Proteoglycan 4 (PRG4), Bos taurus [F1MDS0]

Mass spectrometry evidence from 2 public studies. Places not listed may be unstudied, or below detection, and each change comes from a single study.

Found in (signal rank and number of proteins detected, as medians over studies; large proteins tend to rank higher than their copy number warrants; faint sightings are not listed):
• vitreous humor  no. 210 of 1200 (1 study)

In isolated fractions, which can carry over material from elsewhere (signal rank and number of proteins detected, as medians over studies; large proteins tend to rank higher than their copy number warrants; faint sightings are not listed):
• articular cartilage, culture medium  no. 40 of 470 (1 study)
• vitreous humor, extracellular vesicles  no. 160 of 970 (1 study)

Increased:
• culture medium of knee articular cartilage explants from 1-2-week-old calves; dexamethasone vs untreated: 1.6x (n=3)
• culture medium of knee articular cartilage explants from 1-2-week-old calves; dexamethasone vs none, both with injury plus cytokines: 1.5x (n=3)

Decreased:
• culture medium of knee articular cartilage explants from 1-2-week-old calves; TNFα/IL-6/sIL-6R cytokines vs untreated: 2.5x (n=3)
• culture medium of knee articular cartilage explants from 1-2-week-old calves; mechanical injury vs uninjured: 1.7x (n=3)
• culture medium of knee articular cartilage explants from 1-2-week-old calves; injury plus cytokines vs untreated: 2.2x (n=3)